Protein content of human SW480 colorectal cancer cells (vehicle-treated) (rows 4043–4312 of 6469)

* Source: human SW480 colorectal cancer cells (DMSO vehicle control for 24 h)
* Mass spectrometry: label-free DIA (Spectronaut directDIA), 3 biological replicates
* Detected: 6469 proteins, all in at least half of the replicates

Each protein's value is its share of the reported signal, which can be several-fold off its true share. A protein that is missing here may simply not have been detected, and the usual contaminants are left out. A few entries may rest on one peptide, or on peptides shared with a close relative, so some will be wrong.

4043. AATF  24 ppm
4044. PPP1R14C  24 ppm
4045. ERCC3  24 ppm
4046. BCAP29  24 ppm, found in 2 of 3
4047. TMEM41A  24 ppm
4048. RPUSD2  24 ppm
4049. MVP  24 ppm
4050. GALK2  24 ppm
4051. AAK1  24 ppm
4052. MNAT1  24 ppm
4053. CTDSPL  24 ppm
4054. HS3ST4  24 ppm, found in 2 of 3
4055. NR2C2AP  24 ppm
4056. TDG  24 ppm, found in 2 of 3
4057. DHX37  24 ppm
4058. SEC62  24 ppm
4059. PROCR  24 ppm, found in 2 of 3
4060. DHRS1  24 ppm
4061. CHMP4C  24 ppm, found in 2 of 3
4062. FIS1  24 ppm
4063. LMF2  24 ppm
4064. F11R  24 ppm
4065. ERF  24 ppm, found in 2 of 3
4066. MIA3  24 ppm
4067. PDE4D  24 ppm
4068. MROH6  24 ppm
4069. FBXL12  24 ppm
4070. PLRG1  24 ppm
4071. MAOB  24 ppm, found in 2 of 3
4072. ELOA  24 ppm
4073. CHMP1B  24 ppm, found in 2 of 3
4074. SEL1L  24 ppm
4075. GMEB1  24 ppm
4076. TAMM41  24 ppm
4077. HECTD1  23 ppm
4078. COMMD5  23 ppm
4079. RAF1  23 ppm
4080. CKAP2  23 ppm
4081. MTPN  23 ppm
4082. SLC37A4  23 ppm
4083. ALG11  23 ppm
4084. NFKB2  23 ppm
4085. MTIF2  23 ppm
4086. PRXL2A  23 ppm
4087. POFUT2  23 ppm
4088. ARMH3  23 ppm
4089. MAP7D3  23 ppm
4090. FZD7  23 ppm, found in 2 of 3
4091. EFL1  23 ppm
4092. CCDC127  23 ppm
4093. METTL3  23 ppm
4094. DCAF1  23 ppm
4095. PDSS1  23 ppm
4096. WDR3  23 ppm
4097. SAT2  23 ppm
4098. NADK2  23 ppm
4099. IMP3  23 ppm
4100. SKIC2  23 ppm
4101. TM9SF3  23 ppm
4102. BRCA2  23 ppm, found in 2 of 3
4103. C2orf69  23 ppm
4104. CCDC47  23 ppm
4105. TCIRG1  23 ppm, found in 2 of 3
4106. MCAT  23 ppm
4107. CASP8  23 ppm
4108. WDR55  23 ppm
4109. BDH2  23 ppm
4110. OXCT1  23 ppm, found in 2 of 3
4111. TBCEL  23 ppm
4112. TUBAL3  23 ppm, found in 2 of 3
4113. NBEAL2  23 ppm
4114. SFT2D2  23 ppm
4115. BCS1L  23 ppm
4116. VTI1A  23 ppm
4117. TAF2  23 ppm
4118. MIS12  23 ppm, found in 2 of 3
4119. NDUFS6  23 ppm, found in 2 of 3
4120. SEC24D  23 ppm
4121. MYL3  23 ppm
4122. RAD51AP1  23 ppm, found in 2 of 3
4123. TOP3B  23 ppm
4124. AKAP13  23 ppm
4125. RAB3GAP1  23 ppm
4126. LRPAP1  23 ppm
4127. UQCC1  23 ppm
4128. CHAF1A  23 ppm
4129. MFSD10  23 ppm
4130. RAB4B  23 ppm
4131. RIPOR1  23 ppm
4132. NOC4L  23 ppm
4133. NCDN  23 ppm
4134. UFSP2  23 ppm
4135. HAUS5  23 ppm
4136. UBAC1  23 ppm
4137. MAPKAPK5  23 ppm
4138. ARID3B  23 ppm, found in 2 of 3
4139. BECN1  23 ppm
4140. PCIF1  23 ppm
4141. GRAP  23 ppm
4142. LIG1  23 ppm
4143. COG7  23 ppm
4144. GGA1  23 ppm
4145. SPRYD7  23 ppm
4146. GGA2  23 ppm
4147. UBAP1  23 ppm
4148. CELF1  23 ppm
4149. PIBF1  23 ppm
4150. DPYSL5  23 ppm
4151. LIG4  23 ppm
4152. SH3PXD2B  23 ppm
4153. FADD  23 ppm
4154. PPAN  23 ppm
4155. CHKA  23 ppm
4156. ANKZF1  23 ppm
4157. CDIPT  23 ppm
4158. TAF10  23 ppm
4159. OPLAH  23 ppm
4160. MFGE8  23 ppm
4161. WARS2  23 ppm
4162. RMND1  23 ppm
4163. EMILIN1  23 ppm, found in 2 of 3
4164. RFTN1  23 ppm
4165. CST7  23 ppm, found in 2 of 3
4166. PTMA  23 ppm
4167. MRPL30  23 ppm
4168. SORBS3  23 ppm
4169. BUB1  23 ppm
4170. LETMD1  23 ppm
4171. SPARC  23 ppm, found in 2 of 3
4172. OSGEPL1  23 ppm
4173. NR2F2  22 ppm
4174. CYP20A1  22 ppm
4175. ABRAXAS2  22 ppm
4176. ZYG11B  22 ppm
4177. BRCC3  22 ppm
4178. ALG9  22 ppm
4179. VIPAS39  22 ppm
4180. PHF2  22 ppm
4181. RING1  22 ppm
4182. TAF3  22 ppm, found in 2 of 3
4183. EPS8L1  22 ppm, found in 2 of 3
4184. QRSL1  22 ppm
4185. CHML  22 ppm
4186. EHBP1  22 ppm
4187. TTC27  22 ppm
4188. GIT2  22 ppm
4189. FAM91A1  22 ppm
4190. PANK4  22 ppm
4191. PVR  22 ppm
4192. ARRB2  22 ppm
4193. WDR24  22 ppm
4194. CLDN3  22 ppm, found in 2 of 3
4195. ATP11A  22 ppm
4196. NT5C  22 ppm
4197. WIZ  22 ppm
4198. RHBDD2  22 ppm
4199. HDAC3  22 ppm
4200. GABARAP  22 ppm
4201. ABAT  22 ppm
4202. POLR3C  22 ppm
4203. NCKIPSD  22 ppm
4204. PHAX  22 ppm
4205. WDR45  22 ppm
4206. PCCA  22 ppm
4207. CAMSAP1  22 ppm
4208. RALBP1  22 ppm
4209. MYB  22 ppm, found in 2 of 3
4210. CHD1L  22 ppm
4211. HDGFL3  22 ppm
4212. ANKRD17  22 ppm
4213. TMEM87B  22 ppm
4214. FAM107B  22 ppm, found in 2 of 3
4215. B3GALT6  22 ppm
4216. ARL6IP6  22 ppm, found in 2 of 3
4217. COMMD2  22 ppm
4218. SNX8  22 ppm
4219. TACC2  22 ppm
4220. MTM1  22 ppm
4221. H3C1  22 ppm, found in 2 of 3
4222. BRD8  22 ppm, found in 2 of 3
4223. YIF1A  22 ppm
4224. SORL1  22 ppm
4225. SREK1  22 ppm
4226. TFB2M  22 ppm
4227. LACTB2  22 ppm
4228. MRGBP  22 ppm
4229. DOHH  22 ppm
4230. PRF1  22 ppm
4231. NOPCHAP1  22 ppm, found in 2 of 3
4232. STAT2  22 ppm
4233. KLHL7  22 ppm, found in 2 of 3
4234. SYCP2L  22 ppm
4235. ATE1  22 ppm
4236. CIZ1  22 ppm
4237. DDTL/DDT  22 ppm
4238. ARRDC1  22 ppm
4239. PRKD2  22 ppm
4240. AKAP11  22 ppm
4241. WDR45B  22 ppm
4242. VAMP5  22 ppm
4243. HAUS8  22 ppm
4244. OARD1  22 ppm
4245. NME6  22 ppm
4246. MAN2B1  22 ppm
4247. NXT2  22 ppm
4248. NDUFB6  22 ppm
4249. TMEM47  22 ppm
4250. ALG1  22 ppm
4251. MYO1F  22 ppm
4252. CASC3  22 ppm
4253. CERT1  22 ppm
4254. RBM15B  22 ppm
4255. TMF1  22 ppm
4256. USP8  22 ppm
4257. CEP41  22 ppm
4258. ARID1B  22 ppm
4259. NAA20  22 ppm
4260. PREPL  22 ppm
4261. EXOC6  22 ppm
4262. KANK1  22 ppm
4263. GOPC  22 ppm
4264. MRPL55  22 ppm
4265. PPM1F  22 ppm
4266. APPL2  21 ppm
4267. CACTIN  21 ppm
4268. CEBPB  21 ppm
4269. PRKD3  21 ppm
4270. IBTK  21 ppm
4271. PSMC3IP  21 ppm
4272. SFXN4  21 ppm
4273. ABHD17B  21 ppm
4274. KNL1  21 ppm
4275. CTU1  21 ppm
4276. YRDC  21 ppm
4277. SLCO4A1  21 ppm, found in 2 of 3
4278. UBE2Q1  21 ppm
4279. GUSB  21 ppm
4280. TRIM27  21 ppm
4281. RWDD1  21 ppm
4282. ADGRE2  21 ppm
4283. ENPP4  21 ppm
4284. KATNB1  21 ppm
4285. ECT2  21 ppm
4286. RAD51  21 ppm
4287. XPNPEP3  21 ppm
4288. MYO9B  21 ppm
4289. MTERF3  21 ppm
4290. RMND5A  21 ppm
4291. NFAT5  21 ppm
4292. TOM1  21 ppm
4293. ITCH  21 ppm
4294. UTP25  21 ppm
4295. EP300  21 ppm
4296. APCDD1  21 ppm
4297. GUF1  21 ppm
4298. TOR4A  21 ppm
4299. THADA  21 ppm
4300. ELP6  21 ppm
4301. EXOC5  21 ppm
4302. PPP1R10  21 ppm
4303. RP9  21 ppm
4304. MAN1B1  21 ppm
4305. SELENOO  21 ppm
4306. WIPF2  21 ppm
4307. REPIN1  21 ppm
4308. OTUD4  21 ppm
4309. PHF3  21 ppm
4310. DYRK1A  21 ppm
4311. NSMCE4A  21 ppm
4312. MIEF1  21 ppm, found in 2 of 3